# Canis lupus EHD2 EH domain containing 2 [F1PNP7]

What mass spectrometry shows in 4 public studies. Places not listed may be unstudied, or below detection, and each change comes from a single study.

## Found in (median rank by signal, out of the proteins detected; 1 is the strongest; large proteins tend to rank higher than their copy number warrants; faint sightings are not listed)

endothelial colony-forming cells [rank 220 of 7200 (1 study)]
mammary tumor [rank 150 of 2000 (1 study)]
SI-6 cells (Canis lupus familiaris with Influenza A virus) [rank 830 of 1300 (1 study)]
MDCK cells (Canis lupus familiaris with Influenza A virus) [rank 900 of 1300 (1 study)]

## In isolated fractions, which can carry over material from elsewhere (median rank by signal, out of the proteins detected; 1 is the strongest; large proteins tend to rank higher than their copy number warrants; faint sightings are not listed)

dog uterine stromal cells, extracellular vesicles [rank 82 of 2200 (1 study)]